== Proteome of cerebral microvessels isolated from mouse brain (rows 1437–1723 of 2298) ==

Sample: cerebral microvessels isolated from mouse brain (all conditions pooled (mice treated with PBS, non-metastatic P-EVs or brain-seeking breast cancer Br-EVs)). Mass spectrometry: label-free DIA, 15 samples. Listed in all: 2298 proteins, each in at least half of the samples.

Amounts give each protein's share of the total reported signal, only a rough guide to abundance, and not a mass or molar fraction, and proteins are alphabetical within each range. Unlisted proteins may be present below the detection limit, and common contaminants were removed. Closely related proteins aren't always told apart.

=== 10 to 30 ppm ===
  Acot7
  Acsl5
  Actn2
  Acvrl1
  Adam22
  Adgre5
  Adpgk
  Afg3l2
  Agk
  Aldh3a2
  Ampd3
  Amph
  Ap3d1
  Aplp2
  Apool
  Arcn1
  Arhgef2
  Ash2l
  Ass1
  Atp6ap2
  Atp6v1h
  Bag6
  Bak1
  Bcat2
  Bcl11a
  Bcl2l13
  Bnip1
  Bnip3l
  Brd1
  Brd4
  Calb2
  Cbln1
  Ccar1
  Ccdc90b
  Ccsap
  Cd36
  Cdk19
  Cend1
  Cenpv
  Clic5
  Clip1
  Cnrip1
  Cntnap2
  Coch
  Colec12
  Copb1
  Copg1
  Cops2
  Coq9
  Coro1c
  Cpsf1
  Cpsf2
  Cpsf6
  Cpt2
  Csrp2
  Cstf2
  Ctnnd2
  Ctsb
  Cyp20a1
  Dab2
  Ddx18
  Ddx21
  Ddx50
  Dennd5a
  Dgke
  Dlg4
  Dmxl2
  Dnajb11
  Dnajc13
  Dnajc3
  Dnm1l
  Ehd4
  Eif3d
  Eif3i
  Eif4b
  Elavl3
  Eml1
  Epb42
  Eps15
  Ero1a
  Exoc1
  Exog
  Ezr
  F2
  Fads2
  Fbxo2
  Flii
  Fry
  Fth1
  Ftl1
  Fut8
  Fxr1
  Fxr2
  G3bp1
  G3bp2
  Gdi1
  Glmp
  Gmfb
  Gnai1
  Gnaz
  Gpc4
  Gpd1l
  Gspt1
  Gstm5
  Gstp1
  Gtpbp4
  Gucy1b1
  H2-T24
  Hccs
  Hdac1
  Hdhd3
  Hmcn1
  Homer1
  Hsdl1
  Hsdl2
  Iars1
  Ifit1
  Igtp
  Inpp5a
  Itprid2
  Kars1
  Kcnj10
  Kidins220
  Kif2a
  Klc1
  Lamc3
  Lancl2
  Lap3
  Lgi1
  Lims1
  Llgl1
  Lrrc8a
  Luc7l2
  Lyn
  Mag
  Magt1
  Maip1
  Map1b
  Map2
  Mapre1
  Mapt
  Mogs
  Mospd2
  Mpp1
  Mprip
  Mtcl2
  Mtnd5
  Mtx1
  Mtx2
  Myh1
  Nenf
  Nf1
  Niban1
  Nipsnap1
  Nisch
  Nme3
  Nono
  Npepps
  Nrxn1
  Nsdhl
  Numb
  Nup188
  Nup54
  Nutf2
  Palld
  Pals2
  Pbrm1
  Pdcd10
  Pdcd6ip
  Pde8a
  Pdp1
  Pds5a
  Pdxp
  Phf24
  Phip
  Piezo1
  Pigk
  Pigt
  Pkp4
  Pla2g15
  Pld1
  Pml
  Polr2h
  Polr2i
  Postn
  Ppp1r12a
  Ppp1r7
  Ppp1r9b
  Prkaa1
  Prkd2
  Prnp
  Prom1
  Psat1
  Psma7
  Psmb3
  Psmc2
  Psmc3
  Psmd1
  Psmd12
  Psmd2
  Ptprm
  Rab12
  Rab8b
  Rapgef2
  Rhog
  Ring1
  Rnf213
  Robo4
  Rpl13a
  Rpl23
  Rprd1b
  Rps6ka6
  Rraga
  RTRAF
  Rufy3
  Ruvbl2
  Safb2
  Scamp2
  Sec23ip
  Sel1l
  Sf3a2
  Sh3glb2
  Shroom4
  Sipa1
  Skic8
  Slc19a3
  Slc24a2
  Slc25a10
  Slc44a1
  Slco1a4
  Smarce1
  Snd1
  Snrnp27
  Snrnp70
  Snrpe
  Snx6
  Son
  Srsf9
  Ssb
  Stag1
  Stag2
  Stat1
  Stk24
  Stmn1
  Strn
  Stt3b
  Stub1
  Stx6
  Stx7
  Sugp2
  Supt6h
  Surf4
  Sv2b
  Svil
  Tap1
  Tap2
  Tcerg1
  Tcf20
  Thbs4
  Them6
  Thoc1
  Thop1
  Tlr3
  Tm9sf4
  Tmem9b
  Tomm40
  Tor1aip1
  Trap1
  Trappc8
  Trio
  Triobp
  Tst
  Tubg1
  Uaca
  Ube2i
  Usp9x
  Vac14
  Vamp7
  Vps45
  Vti1a
  Wasf1
  Wdr18
  Wdr43
  Yif1b
  Zc3h11a
  Zc3h14
  Znf512